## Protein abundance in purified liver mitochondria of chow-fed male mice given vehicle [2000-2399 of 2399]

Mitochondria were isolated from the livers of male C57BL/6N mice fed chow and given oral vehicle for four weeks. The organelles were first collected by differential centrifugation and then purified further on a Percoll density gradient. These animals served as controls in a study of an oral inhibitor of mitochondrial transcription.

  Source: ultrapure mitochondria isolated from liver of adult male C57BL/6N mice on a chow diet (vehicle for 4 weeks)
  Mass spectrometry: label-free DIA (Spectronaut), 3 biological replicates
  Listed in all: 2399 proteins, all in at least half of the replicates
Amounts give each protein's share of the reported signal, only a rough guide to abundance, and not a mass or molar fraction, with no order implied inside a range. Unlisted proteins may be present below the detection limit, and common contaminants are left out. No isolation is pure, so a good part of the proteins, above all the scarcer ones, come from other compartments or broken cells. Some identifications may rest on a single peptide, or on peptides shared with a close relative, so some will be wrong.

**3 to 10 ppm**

| Gene | Name | Known location |
| --- | --- | --- |
| Aasdhppt | L-aminoadipate-semialdehyde dehydrogenase-phosphopantetheinyl transferase | cytoplasm and cytosol |
| Abcb11 | Bile salt export pump | apical cell membrane and recycling endosome membrane |
| Abcc2 | ATP-binding cassette sub-family C member 2 | apical cell membrane |
| Abcc3 | ATP-binding cassette sub-family C member 3 | basolateral cell membrane and basal cell membrane |
| Abcc6 | ATP-binding cassette sub-family C member 6 | basolateral cell membrane and basal cell membrane |
| Abhd10 | Palmitoyl-protein thioesterase ABHD10, mitochondrial | mitochondrion |
| Abhd18 | Protein ABHD18 | secreted |
| Abhd3 | Phospholipase ABHD3 | membrane |
| Abhd4 | (Lyso)-N-acylphosphatidylethanolamine lipase |  |
| Acbd4 | Acyl-Coenzyme A-binding domain-containing 4 |  |
| Actn1 | Alpha-actinin-1 | cytoplasm and cytoskeleton |
| Acyp1 | Acylphosphatase-1 |  |
| Adck2 | Uncharacterized aarF domain-containing protein kinase 2 | mitochondrion and membrane |
| Ahsa1 | Activator of 90 kDa heat shock protein ATPase homolog 1 | cytoplasm and cytosol |
| Aimp1 | Aminoacyl tRNA synthase complex-interacting multifunctional protein 1 | nucleus and cytoplasm |
| Akr1c13 | Aldo-keto reductase family 1 member C13 |  |
| Akr1d1 | Aldo-keto reductase family 1 member D1 | cytoplasm |
| Alg9 | Alpha-1,2-mannosyltransferase ALG9 | endoplasmic reticulum |
| Alkbh7 | Alpha-ketoglutarate-dependent dioxygenase alkB homolog 7, mitochondrial | mitochondrion |
| Amdhd1 | Probable imidazolonepropionase |  |
| Angel2 | Protein angel homolog 2 |  |
| Ankle2 | Ankyrin repeat and LEM domain-containing protein 2 | endoplasmic reticulum |
| Anpep | Aminopeptidase N | cell membrane |
| Apex1 | DNA repair nuclease/redox regulator APEX1 | nucleus and nucleolus |
| Apoa5 | Apolipoprotein A-V | secreted and early endosome |
| Apol9b | Apolipoprotein L 9b |  |
| Arcn1 | Coatomer subunit delta | cytoplasm and Golgi |
| Asah2 | Neutral ceramidase | cell membrane and membrane raft |
| Atp2a1 | Sarcoplasmic/endoplasmic reticulum calcium ATPase 1 | endoplasmic reticulum and sarcoplasmic reticulum membrane |
| Atp2b1 | Plasma membrane calcium-transporting ATPase 1 | cell membrane and basolateral cell membrane |
| Atp6ap1 | V-type proton ATPase subunit S1 | endoplasmic reticulum and cytoplasmic vesicle |
| Atp6v0a1 | V-type proton ATPase 116 kDa subunit a 1 | cytoplasmic vesicle and clathrin-coated vesicle membrane |
| Atp6v1b2 | V-type proton ATPase subunit B, brain isoform | apical cell membrane and melanosome |
| Atp6v1c1 | V-type proton ATPase subunit C 1 | cytoplasmic vesicle and secretory vesicle |
| Atp6v1e1 | V-type proton ATPase subunit E 1 | apical cell membrane and cytoplasmic vesicle |
| Atp6v1g1 | V-type proton ATPase subunit G 1 | apical cell membrane |
| B3gat3 | Galactosylgalactosylxylosylprotein 3-beta-glucuronosyltransferase 3 | Golgi |
| Basp1 | Brain acid soluble protein 1 | cell membrane and cell projection |
| Bcat2 | Branched-chain-amino-acid aminotransferase, mitochondrial | mitochondrion |
| C1galt1 | Glycoprotein-N-acetylgalactosamine 3-beta-galactosyltransferase 1 | membrane |
| C1qb | Complement C1q subcomponent subunit B | secreted and cell surface |
| C1s1 | Complement C1s-1 subcomponent | secreted and cell surface |
| C2cd2l | Phospholipid transfer protein C2CD2L | endoplasmic reticulum and cell membrane |
| C5 | Complement C5 | secreted and target cell membrane |
| C8b | Complement component C8 beta chain | secreted and target cell membrane |
| Cacybp | Calcyclin-binding protein | nucleus and cytoplasm |
| Cand1 | Cullin-associated NEDD8-dissociated protein 1 | cytoplasm and nucleus |
| Cap1 | Adenylyl cyclase-associated protein 1 | cell membrane |
| Capn2 | Calpain-2 catalytic subunit | cytoplasm and cell membrane |
| Carhsp1 | Calcium-regulated heat stable protein 1 | cytoplasm and p-body |
| Cask | Peripheral plasma membrane protein CASK | nucleus and cytoplasm |
| Cd36 | Platelet glycoprotein 4 | cell membrane and apical cell membrane |
| Cdc42bpb | Serine/threonine-protein kinase MRCK beta | cytoplasm and cell membrane |
| Cfi | Complement factor I | secreted and extracellular space |
| Chchd4 | Mitochondrial intermembrane space import and assembly protein 40 | mitochondrion |
| Chpt1 | Cholinephosphotransferase 1 | Golgi |
| Ckap4 | Cytoskeleton-associated protein 4 | endoplasmic reticulum and cell membrane |
| Clint1 | Clathrin interactor 1 | cytoplasm and perinuclear region |
| Cln8 | Protein CLN8 | endoplasmic reticulum |
| Cmc4 | Cx9C motif-containing protein 4 | mitochondrion |
| Cmpk2 | UMP-CMP kinase 2, mitochondrial | mitochondrion |
| Cnbp | CCHC-type zinc finger nucleic acid binding protein | nucleus and cytoplasm |
| Cnp | 2',3'-cyclic-nucleotide 3'-phosphodiesterase | membrane and melanosome |
| Col18a1 | Collagen alpha-1(XVIII) chain | secreted and extracellular space |
| Col4a2 | Collagen alpha-2(IV) chain | secreted and extracellular space |
| Col6a3 | Collagen, type VI, alpha 3 |  |
| Copb1 | Coatomer subunit beta | cytoplasm and Golgi |
| Copg1 | Coatomer subunit gamma-1 | cytoplasm and cytosol |
| Cpt1b | Carnitine O-palmitoyltransferase 1, muscle isoform | mitochondrion |
| Cr1l | Complement component receptor 1-like protein | membrane |
| Csnk1a1 | Casein kinase I isoform alpha | cytoplasm and cytoskeleton |
| Csnk2b | Casein kinase II subunit beta | nucleus |
| Ctss | Cathepsin S | lysosome and secreted |
| Cxadr | Coxsackievirus and adenovirus receptor homolog | cell membrane and basolateral cell membrane |
| Cybb | NADPH oxidase 2 | cell membrane |
| Cyfip1 | Cytoplasmic FMR1-interacting protein 1 | cytoplasm and perinuclear region |
| Cyp11a1 | Cholesterol side-chain cleavage enzyme, mitochondrial | mitochondrion |
| Cyp17a1 | Steroid 17-alpha-hydroxylase/17,20 lyase | endoplasmic reticulum and microsome membrane |
| Cyp4b1 | Cytochrome P450 4B1 | endoplasmic reticulum and microsome membrane |
| Dars1 | Aspartate--tRNA ligase, cytoplasmic | cytoplasm |
| Dbnl | Drebrin-like protein | cytoplasm and cytoskeleton |
| Dcxr | L-xylulose reductase | membrane and apical cell membrane |
| Ddah2/Ddah1 | Putative hydrolase DDAH2 | cytoplasm and mitochondrion |
| Ddb1 | DNA damage-binding protein 1 | cytoplasm and nucleus |
| Ddx39a/Ddx39b | ATP-dependent RNA helicase DDX39A | nucleus and cytoplasm |
| Deptor | DEP domain-containing mTOR-interacting protein | lysosome |
| Dhrsx | Polyprenol dehydrogenase | lipid droplet and secreted |
| Dhx15 | ATP-dependent RNA helicase DHX15 | nucleus and nucleolus |
| Dhx30 | ATP-dependent RNA helicase DHX30 | cytoplasm and mitochondrion |
| Dnajc22 | DnaJ homolog subfamily C member 22 | membrane |
| Dnajc28 | DnaJ homolog subfamily C member 28 |  |
| Dnpep | Aspartyl aminopeptidase | cytoplasm |
| Dpyd | Dihydropyrimidine dehydrogenase [NADP(+)] | cytoplasm |
| Dusp23 | Dual specificity protein phosphatase 23 | cytoplasm and cytosol |
| Dusp3 | Dual specificity protein phosphatase 3 | nucleus and cytoplasm |
| Dync1h1 | Cytoplasmic dynein 1 heavy chain 1 | cytoplasm and cytoskeleton |
| Dync1i2 | Cytoplasmic dynein 1 intermediate chain 2 | cytoplasm and cytoskeleton |
| Ear6 | Ear6 protein |  |
| Efhd2 | EF-hand domain-containing protein D2 |  |
| Ehd1 | EH domain-containing protein 1 | recycling endosome membrane and early endosome membrane |
| Eif1/Eif1b | Eukaryotic translation initiation factor 1 | cytoplasm |
| Eif2ak2 | Interferon-induced, double-stranded RNA-activated protein kinase | cytoplasm and nucleus |
| Eif2s1 | Eukaryotic translation initiation factor 2 subunit 1 | cytoplasm and stress granule |
| Eif2s3x/Eif2s3y | Eukaryotic translation initiation factor 2 subunit 3, X-linked | cytoplasm and cytosol |
| Eif3a | Eukaryotic translation initiation factor 3 subunit A | cytoplasm and cytoskeleton |
| Eif3b | Eukaryotic translation initiation factor 3 subunit B | cytoplasm and stress granule |
| Eif3l | Eukaryotic translation initiation factor 3 subunit L | cytoplasm |
| Eif4e | Eukaryotic translation initiation factor 4E | cytoplasm and p-body |
| Eif5 | Eukaryotic translation initiation factor 5 | cytoplasm |
| Enpp1 | Ectonucleotide pyrophosphatase/phosphodiesterase family member 1 | cell membrane and basolateral cell membrane |
| Epb41 | Protein 4.1 | nucleus and cytoplasm |
| Eprs1 | Bifunctional glutamate/proline--tRNA ligase | cytoplasm and cytosol |
| Epx | Eosinophil peroxidase | cytoplasmic granule |
| Ewsr1 | RNA-binding protein EWS | nucleus and cytoplasm |
| F10 | Coagulation factor X | secreted |
| F12 | Coagulation factor XII | secreted |
| F13b | Coagulation factor XIII B chain | secreted |
| F9 | Coagulation factor IX | secreted |
| Fads6 | Fatty acid desaturase 6 | membrane |
| Farp2 | FERM, ARHGEF and pleckstrin domain-containing protein 2 |  |
| Fcgrt | IgG receptor FcRn large subunit p51 | cell membrane and endosome membrane |
| Fdft1 | Squalene synthase | endoplasmic reticulum |
| Fermt2 | Fermitin family homolog 2 | cytoplasm and cell cortex |
| Fitm2 | Acyl-coenzyme A diphosphatase FITM2 | endoplasmic reticulum |
| Fkbp4 | Peptidyl-prolyl cis-trans isomerase FKBP4 | cytoplasm and cytosol |
| Flna | Filamin-A | cytoplasm and cell cortex |
| Flnb | Filamin-B | cytoplasm and cell cortex |
| Gabarapl2 | Gamma-aminobutyric acid receptor-associated protein-like 2 | cytoplasmic vesicle and autophagosome |
| Galns | N-acetylgalactosamine-6-sulfatase | lysosome |
| Galnt2 | Polypeptide N-acetylgalactosaminyltransferase 2 | Golgi and secreted |
| Gamt | Guanidinoacetate N-methyltransferase | cell projection and microvillus |
| Gas2 | Growth arrest-specific protein 2 | cytoplasm and cytoskeleton |
| Gbe1 | 1,4-alpha-glucan-branching enzyme |  |
| Gk | Glycerol kinase | mitochondrion and nucleus |
| Glrx2 | Glutaredoxin-2, mitochondrial | mitochondrion and nucleus |
| Gm3839 | Glyceraldehyde-3-phosphate dehydrogenase |  |
| Golga5 | Golgin subfamily A member 5 | Golgi |
| Gorasp2 | Golgi reassembly-stacking protein 2 | Golgi and endoplasmic reticulum |
| Gosr2 | Golgi SNAP receptor complex member 2 | Golgi and endoplasmic reticulum |
| Gpat4 | Glycerol-3-phosphate acyltransferase 4 | endoplasmic reticulum |
| Gphn | Gephyrin | postsynaptic cell membrane and cell membrane |
| Grpel2 | GrpE protein homolog 2, mitochondrial | mitochondrion |
| Gtpbp10 | GTP-binding protein 10 | nucleus and nucleolus |
| Guk1 | Guanylate kinase | photoreceptor inner segment and cytoplasm |
| Gys2 | Glycogen [starch] synthase, liver |  |
| H1-0 | Histone H1.0 | nucleus and chromosome |
| Hal | Histidine ammonia-lyase |  |
| Hk1 | Hexokinase-1 | mitochondrion and cytoplasm |
| Hnrnpa1 | Heterogeneous nuclear ribonucleoprotein A1 | nucleus and cytoplasm |
| Hnrnpa3 | Heterogeneous nuclear ribonucleoprotein A3 | nucleus |
| Hnrnpf | Heterogeneous nuclear ribonucleoprotein F | nucleus and nucleoplasm |
| Hnrnpm | Heterogeneous nuclear ribonucleoprotein M | nucleus |
| Hpgd | 15-hydroxyprostaglandin dehydrogenase [NAD(+)] | cytoplasm |
| Hspb1 | Heat shock protein beta-1 | cytoplasm and nucleus |
| Igfbp2 | Insulin-like growth factor-binding protein 2 | secreted |
| Igfbp4 | Insulin-like growth factor-binding protein 4 | secreted |
| Igfbp7 | Insulin-like growth factor-binding protein 7 | secreted |
| Ilk | Scaffold protein ILK | cell junction and focal adhesion |
| Immp1l | Mitochondrial inner membrane protease subunit 1 | mitochondrion |
| Insr | Insulin receptor | cell membrane and recycling endosome membrane |
| Ipo5 | Importin-5 | cytoplasm and nucleus |
| Jtb | Protein JTB | membrane and mitochondrion |
| Jup | Junction plakoglobin | cell junction and adherens junction |
| Klhdc7a | Kelch domain-containing protein 7A | membrane |
| Klkb1 | Plasma kallikrein | secreted |
| Kng2 | Kininogen 2 |  |
| Kpnb1 | Importin subunit beta-1 | cytoplasm and nucleus |
| Kynu | Kynureninase | cytoplasm and cytosol |
| Lamtor3 | Ragulator complex protein LAMTOR3 | late endosome membrane |
| Ldlr | Low-density lipoprotein receptor | cell membrane and membrane |
| Lmna | Prelamin-A/C | nucleus and nucleoplasm |
| Luc7l2 | Putative RNA-binding protein Luc7-like 2 | nucleus and nucleoplasm |
| Lyrm9 | LYR motif-containing protein 9 |  |
| Macroh2a1 | Core histone macro-H2A.1 | nucleus and chromosome |
| Man1a2 | Mannosyl-oligosaccharide 1,2-alpha-mannosidase IB | Golgi |
| Marcksl1 | MARCKS-related protein | cytoplasm and cytoskeleton |
| Masp1 | Mannan-binding lectin serine protease 1 | secreted |
| Mcur1 | Mitochondrial calcium uniporter regulator 1 | mitochondrion |
| Mettl15 | 12S rRNA N(4)-cytidine methyltransferase METTL15 | mitochondrion |
| Micu2 | Calcium uptake protein 2, mitochondrial | mitochondrion |
| Mospd2 | Motile sperm domain-containing protein 2 | endoplasmic reticulum |
| Mrpl51 | Large ribosomal subunit protein mL51 | mitochondrion |
| Mterf2 | Transcription termination factor 2, mitochondrial | mitochondrion |
| Mtx3 | Metaxin |  |
| Myh10 | Myosin-10 | cell projection and lamellipodium |
| Myh11 | Myosin-11 |  |
| Naca | Nascent polypeptide-associated complex subunit alpha, muscle-specific form | cytoplasm and nucleus |
| Napg | Gamma-soluble NSF attachment protein | membrane and Golgi |
| Nbas | Neuroblastoma-amplified sequence |  |
| Nbr1 | Next to BRCA1 gene 1 protein | cytoplasm and cytoplasmic vesicle |
| Nedd8 | Ubiquitin-like protein NEDD8 | nucleus |
| Ngp | Neutrophilic granule protein | secreted and cytoplasmic granule |
| Npepps | Puromycin-sensitive aminopeptidase | cytoplasm and cytosol |
| Nudc | Nuclear migration protein nudC | cytoplasm and cytoskeleton |
| Nudt2 | Bis(5'-nucleosyl)-tetraphosphatase [asymmetrical] |  |
| Nudt9 | ADP-ribose pyrophosphatase, mitochondrial | mitochondrion |
| Orm1 | Alpha-1-acid glycoprotein 1 | secreted |
| Osbpl8 | Oxysterol-binding protein-related protein 8 | endoplasmic reticulum and nucleus |
| Parva/Parvb | Alpha-parvin | cell junction and focal adhesion |
| Pck1 | Phosphoenolpyruvate carboxykinase, cytosolic [GTP] | cytoplasm and cytosol |
| Pcyt1a | Choline-phosphate cytidylyltransferase A | cytoplasm and cytosol |
| Pde12 | 2',5'-phosphodiesterase 12 | mitochondrion |
| Pde3b | cGMP-inhibited 3',5'-cyclic phosphodiesterase 3B | membrane |
| Pdlim1 | PDZ and LIM domain protein 1 | cytoplasm and cytoskeleton |
| Pebp1 | Phosphatidylethanolamine-binding protein 1 | cytoplasm |
| Pex19 | Peroxisomal biogenesis factor 19 | cytoplasm and peroxisome |
| Pex7 | Peroxisomal targeting signal 2 receptor | cytoplasm and cytosol |
| Pi4k2a | Phosphatidylinositol 4-kinase type 2-alpha | Golgi and membrane raft |
| Pigk | GPI-anchor transamidase | endoplasmic reticulum |
| Pin4 | Peptidyl-prolyl cis-trans isomerase NIMA-interacting 4 | nucleus and nucleolus |
| Pitpna | Phosphatidylinositol transfer protein alpha isoform | cytoplasm and nucleus |
| Pkm | Pyruvate kinase PKM | cytoplasm and nucleus |
| Pla2g15 | Lysosomal phospholipase A and acyltransferase | secreted and lysosome |
| Plin3 | Perilipin-3 | lipid droplet and endosome membrane |
| Ppp1ca | Serine/threonine-protein phosphatase PP1-alpha catalytic subunit | cytoplasm and nucleus |
| Ppp2cb/Ppp2ca | Serine/threonine-protein phosphatase 2A catalytic subunit beta isoform | cytoplasm and nucleus |
| Ppt2 | Lysosomal thioesterase PPT2 | lysosome |
| Prepl | Prolyl endopeptidase-like | cytoplasm and cytosol |
| Prkra | Interferon-inducible double-stranded RNA-dependent protein kinase activator A | cytoplasm and perinuclear region |
| Psma7 | Proteasome subunit alpha type-7 | cytoplasm and nucleus |
| Psmb2 | Proteasome subunit beta type-2 | cytoplasm and nucleus |
| Psmc2 | 26S proteasome regulatory subunit 7 | cytoplasm |
| Psmc4 | 26S proteasome regulatory subunit 6B | cytoplasm and nucleus |
| Psmd2 | 26S proteasome non-ATPase regulatory subunit 2 |  |
| Psmd6 | 26S proteasome non-ATPase regulatory subunit 6 |  |
| Psmd7 | 26S proteasome non-ATPase regulatory subunit 7 |  |
| Psmd8 | 26S proteasome non-ATPase regulatory subunit 8 |  |
| Psme1 | Proteasome activator complex subunit 1 |  |
| Ptdss1 | Phosphatidylserine synthase 1 | endoplasmic reticulum |
| Ptges3 | Prostaglandin E synthase 3 | cytoplasm |
| Ptgs1 | Prostaglandin G/H synthase 1 | microsome membrane and endoplasmic reticulum |
| Ptpn6 | Tyrosine-protein phosphatase non-receptor type 6 | cytoplasm and nucleus |
| Ptprd | Receptor-type tyrosine-protein phosphatase delta | membrane |
| Ptprf | Receptor-type tyrosine-protein phosphatase F | membrane |
| Pttg1ip | Pituitary tumor-transforming gene 1 protein-interacting protein | cell membrane and cytoplasm |
| Pycr2/Pycr1 | Pyrroline-5-carboxylate reductase 2 | cytoplasm and mitochondrion |
| Pycr3 | Pyrroline-5-carboxylate reductase 3 | cytoplasm |
| Q0VG49 | Uncharacterized protein C15orf61 homolog | secreted |
| Rab35 | Ras-related protein Rab-35 | cell membrane and membrane |
| Rack1 | Small ribosomal subunit protein RACK1 | cell membrane and cytoplasm |
| Rarres2 | Retinoic acid receptor responder protein 2 | secreted |
| Rbm46/A1cf/Rbm47 | Probable RNA-binding protein 46 | cytoplasm |
| Rcc1l | RCC1-like G exchanging factor-like protein | mitochondrion |
| Retreg2 | Reticulophagy regulator 2 | endoplasmic reticulum |
| Rps29 | Small ribosomal subunit protein uS14 | cytoplasm and cytosol |
| Rusf1 | RUS family member 1 | membrane |
| Saraf | Store-operated calcium entry-associated regulatory factor | endoplasmic reticulum |
| Saysd1 | SAYSvFN domain-containing protein 1 | endoplasmic reticulum and cytoplasmic vesicle membrane |
| Scfd1 | Sec1 family domain-containing protein 1 | cytoplasm and endoplasmic reticulum |
| Sec11c | Signal peptidase complex catalytic subunit SEC11C | endoplasmic reticulum |
| Sec16a | Protein transport protein Sec16A | endoplasmic reticulum and Golgi |
| Sec23a | Protein transport protein Sec23A | cytoplasmic vesicle and copii-coated vesicle membrane |
| Sec23b | Protein transport protein Sec23B | cytoplasmic vesicle and copii-coated vesicle membrane |
| Sec24c | Sec24-related gene family, member C (S. cerevisiae) |  |
| Sec24d | Sec24-related gene family, member D (S. cerevisiae) |  |
| Selenbp1 | Methanethiol oxidase | nucleus and cytoplasm |
| Septin11 | Septin-11 | cytoplasm and cytoskeleton |
| Septin2 | Septin-2 | cytoplasm and cytoskeleton |
| Serbp1 | SERPINE1 mRNA-binding protein 1 | cytoplasm and nucleus |
| Set | Protein SET | cytoplasm and cytosol |
| Sft2d2 | Vesicle transport protein SFT2B | membrane |
| Sh3bgrl | Adapter Sh3bgrl | cytoplasm and cytosol |
| Shc1/Shc2 | SHC-transforming protein 1 | cytoplasm and cell junction |
| Slc1a2 | Excitatory amino acid transporter 2 | cell membrane |
| Slc25a33 | Solute carrier family 25 member 33 | mitochondrion |
| Slc25a35 | Solute carrier family 25 member 35 | mitochondrion |
| Slc25a37 | Mitoferrin-1 | mitochondrion |
| Slc27a1 | Long-chain fatty acid transport protein 1 | cell membrane and mitochondrion |
| Slc2a9 | Solute carrier family 2, facilitated glucose transporter member 9 | basolateral cell membrane and apical cell membrane |
| Slc35a4 | Probable UDP-sugar transporter protein SLC35A4 |  |
| Slc35e1 | Solute carrier family 35 member E1 | membrane |
| Slc35f6 | Solute carrier family 35 member F6 | mitochondrion and lysosome |
| Slc3a2 | Amino acid transporter heavy chain SLC3A2 | apical cell membrane and cell membrane |
| Snx6/Snx5 | Sorting nexin-6 | early endosome membrane and cytoplasmic vesicle |
| Sqle | Squalene monooxygenase | microsome membrane and endoplasmic reticulum |
| Srp72 | Signal recognition particle subunit SRP72 |  |
| Stard5 | StAR-related lipid transfer protein 5 |  |
| Stat1 | Signal transducer and activator of transcription 1 | cytoplasm and nucleus |
| Stip1 | Stress-induced-phosphoprotein 1 | cytoplasm and nucleus |
| Stx4 | Syntaxin-4 | cell membrane and cell projection |
| Stx7 | Syntaxin-7 | early endosome membrane |
| Stxbp3 | Syntaxin-binding protein 3 | cytoplasm and cytosol |
| Sult1d1 | Sulfotransferase 1 family member D1 | cytoplasm |
| Sumf1 | Formylglycine-generating enzyme | endoplasmic reticulum |
| Sumf2 | Inactive C-alpha-formylglycine-generating enzyme 2 | endoplasmic reticulum |
| Sun2 | SUN domain-containing protein 2 | nucleus and endosome membrane |
| Sycp1 | Synaptonemal complex protein 1 | nucleus and chromosome |
| Tamm41 | Phosphatidate cytidylyltransferase, mitochondrial | mitochondrion |
| Tap1 | Antigen peptide transporter 1 | endoplasmic reticulum |
| Tfb2m | Dimethyladenosine transferase 2, mitochondrial | mitochondrion |
| Thnsl1 | Threonine synthase-like 1 |  |
| Thrap3 | Thyroid hormone receptor-associated protein 3 | nucleus and nucleoplasm |
| Thrsp | Thyroid hormone-inducible hepatic protein | nucleus and cytoplasm |
| Tm6sf2 | Transmembrane 6 superfamily member 2 | endoplasmic reticulum |
| Tmem106b | Transmembrane protein 106B | late endosome membrane and lysosome |
| Tmem143 | Transmembrane protein 143 | membrane |
| Tmem167a | Protein kish-A | Golgi |
| Tmem242 | Transmembrane protein 242 | mitochondrion |
| Tmprss6 | Transmembrane protease serine 6 | cell membrane |
| Tmtc3 | Protein O-mannosyl-transferase TMTC3 | membrane and endoplasmic reticulum |
| Tom1 | Target of Myb1 membrane trafficking protein | cytoplasm and endosome membrane |
| Tomm34 | Mitochondrial import receptor subunit TOM34 | cytoplasm and mitochondrion |
| Tor1a | Torsin-1A | endoplasmic reticulum and nucleus |
| Tor1b | Torsin-1B | endoplasmic reticulum and nucleus |
| Tpd52l2 | Tumor protein D54 |  |
| Tpm1 | Tropomyosin alpha-1 chain |  |
| Tpst1 | Protein-tyrosine sulfotransferase 1 | Golgi |
| Tpt1 | Translationally-controlled tumor protein | cytoplasm |
| Trex1 | Three-prime repair exonuclease 1 | nucleus and cytoplasm |
| Tsg101 | Tumor susceptibility gene 101 protein | cytoplasm and early endosome membrane |
| Ttll12 | Tubulin--tyrosine ligase-like protein 12 | cytoplasm and midbody |
| Twf1 | Twinfilin-1 | cytoplasm and cytoskeleton |
| Uba1 | Ubiquitin-like modifier-activating enzyme 1 | cytoplasm and mitochondrion |
| Ube2i | SUMO-conjugating enzyme UBC9 | nucleus and cytoplasm |
| Ubqln1 | Ubiquilin-1 | nucleus and cytoplasm |
| Ucp1 | Mitochondrial brown fat uncoupling protein 1 | mitochondrion |
| Ugt2a2/Ugt2a1 | UDP-glucuronosyltransferase 2A2 | membrane |
| Upb1 | Beta-ureidopropionase | cytoplasm |
| Uso1 | General vesicular transport factor p115 | cytoplasm and cytosol |
| Utrn | Utrophin |  |
| Vars1 | Valine--tRNA ligase |  |
| Vnn3 | Vascular non-inflammatory molecule 3 | cell membrane |
| Vps4b | Vacuolar protein sorting-associated protein 4B | late endosome membrane |
| Vwf | von Willebrand factor | secreted and extracellular space |
| Xdh | Xanthine dehydrogenase/oxidase | cytoplasm and peroxisome |
| Yif1b | Protein YIF1B | endoplasmic reticulum and Golgi |
| Ywhah | 14-3-3 protein eta | cytoplasm |
| Zw10 | Centromere/kinetochore protein zw10 homolog | cytoplasm and endoplasmic reticulum |

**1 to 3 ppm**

| Symbol | Name | Known location |
| --- | --- | --- |
| Abcf1 | ATP-binding cassette sub-family F member 1 | cytoplasm and nucleus |
| Abcg8 | ATP-binding cassette sub-family G member 8 | cell membrane and apical cell membrane |
| Abraxas2 | BRISC complex subunit Abraxas 2 | cytoplasm and nucleus |
| Alad | Delta-aminolevulinic acid dehydratase | cytoplasm and cytosol |
| Anxa4 | Annexin A4 | zymogen granule membrane |
| Apon | Apolipoprotein N |  |
| Arsa | Arylsulfatase A | endoplasmic reticulum and lysosome |
| Atp6v1h | V-type proton ATPase subunit H | cytoplasmic vesicle and clathrin-coated vesicle membrane |
| Bcap29 | B-cell receptor-associated protein 29 | endoplasmic reticulum |
| Cd74 | H-2 class II histocompatibility antigen gamma chain | late endosome and lysosome |
| Clec2d | C-type lectin domain family 2 member D | cell membrane |
| Cndp2 | Cytosolic non-specific dipeptidase | cytoplasm |
| Cyp2c55 | Cytochrome P450 2C55 | endoplasmic reticulum and microsome membrane |
| Dmd | Dystrophin | cell membrane and sarcolemma |
| Ece1 | Endothelin-converting enzyme 1 | cell membrane |
| Eif3e | Eukaryotic translation initiation factor 3 subunit E | cytoplasm and nucleus |
| Eif3f | Eukaryotic translation initiation factor 3 subunit F | cytoplasm |
| Eif3h | Eukaryotic translation initiation factor 3 subunit H | cytoplasm |
| Epb41l2 | Band 4.1-like protein 2 | cytoplasm and cytoskeleton |
| Eps15 | Epidermal growth factor receptor substrate 15 | cytoplasm and cell membrane |
| FAM120A | Constitutive coactivator of PPAR-gamma-like protein 1 | cytoplasm and cell membrane |
| Folr2 | Folate receptor beta | cell membrane |
| Gckr | Glucokinase regulatory protein | cytoplasm and nucleus |
| Gclm | Glutamate--cysteine ligase regulatory subunit |  |
| Golga2 | Golgin subfamily A member 2 | Golgi and endoplasmic reticulum |
| Golga3 | Golgin subfamily A member 3 | cytoplasm and Golgi |
| Gpi | Glucose-6-phosphate isomerase | cytoplasm and secreted |
| Gtpbp3 | 5-taurinomethyluridine-[tRNA] synthase subunit GTPB3, mitochondrial | mitochondrion |
| Gtpbp6 | Putative GTP-binding protein 6 |  |
| H2-Ab1 | H-2 class II histocompatibility antigen, A beta chain | membrane |
| Hemk1 | MTRF1L release factor glutamine methyltransferase | mitochondrion |
| Lifr | Leukemia inhibitory factor receptor | cell membrane and secreted |
| Mfsd1 | Lysosomal dipeptide transporter MFSD1 | lysosome |
| Mpp1 | 55 kDa erythrocyte membrane protein | cell membrane and cell projection |
| Mrs2 | Magnesium transporter MRS2 homolog, mitochondrial | mitochondrion |
| Mtfr1 | Mitochondrial fission regulator 1 | mitochondrion |
| Myl1 | Myosin light chain 1/3, skeletal muscle isoform |  |
| Myo19 | Unconventional myosin-XIX | mitochondrion and cytoplasm |
| Nedd4 | E3 ubiquitin-protein ligase NEDD4 | cytoplasm and nucleus |
| Nudt13 | NAD(P)H pyrophosphatase NUDT13, mitochondrial | mitochondrion |
| Oplah | 5-oxoprolinase | cytoplasm and cytosol |
| Pak2 | Serine/threonine-protein kinase PAK 2 | cytoplasm and nucleus |
| Pofut1 | GDP-fucose protein O-fucosyltransferase 1 | endoplasmic reticulum |
| Psme3 | Proteasome activator complex subunit 3 | nucleus and cytoplasm |
| Ptma | Prothymosin alpha | nucleus |
| Rad23b | UV excision repair protein RAD23 homolog B | nucleus and cytoplasm |
| Rcn2 | Reticulocalbin-2 | endoplasmic reticulum |
| Rnase4 | Ribonuclease 4 |  |
| Rnf5 | E3 ubiquitin-protein ligase RNF5 | cell membrane and mitochondrion |
| Serpina6 | Corticosteroid-binding globulin | secreted |
| Sgk2 | Serine/threonine-protein kinase Sgk2 | cytoplasm and nucleus |
| Shpk | Sedoheptulokinase | cytoplasm |
| Siglec1 | Sialoadhesin | cell membrane and secreted |
| Slc35d1 | Nucleotide sugar transporter SLC35D1 | endoplasmic reticulum |
| Slc38a10 | Solute carrier family 38 member 10 | membrane |
| Slco1a6 | Solute carrier organic anion transporter family member 1A6 | cell membrane |
| Smim11 | Small integral membrane protein 11 | membrane |
| Snx4 | Sorting nexin-4 | early endosome and early endosome membrane |
| St13 | Hsc70-interacting protein | cytoplasm |
| Strn | Striatin | cytoplasm and membrane |
| Tgm2 | Protein-glutamine gamma-glutamyltransferase 2 | cytoplasm and cytosol |
| Upf1 | Regulator of nonsense transcripts 1 | cytoplasm and p-body |
| Vps35 | Vacuolar protein sorting-associated protein 35 | cytoplasm and membrane |
| Vsig4 | V-set and immunoglobulin domain-containing 4 |  |

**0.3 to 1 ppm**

| Symbol | Description | Known location |
| --- | --- | --- |
| Arhgap35 | Rho GTPase-activating protein 35 | cytoplasm and cytoskeleton |
| Ckmt2 | Creatine kinase S-type, mitochondrial | mitochondrion |
| Col14a1 | Collagen alpha-1(XIV) chain | secreted and extracellular space |
| Creb3l3 | Cyclic AMP-responsive element-binding protein 3-like protein 3 | endoplasmic reticulum and nucleus |
| Hspg2 | Basement membrane-specific heparan sulfate proteoglycan core protein | secreted and extracellular space |
| Lipt2 | Octanoyl-[acyl-carrier-protein]:protein N-octanoyltransferase LIPT2, mitochondrial | mitochondrion |
| Rab8b | Ras-related protein Rab-8B | cell membrane and cytoplasmic vesicle |
| Rnf149 | E3 ubiquitin-protein ligase RNF149 | membrane |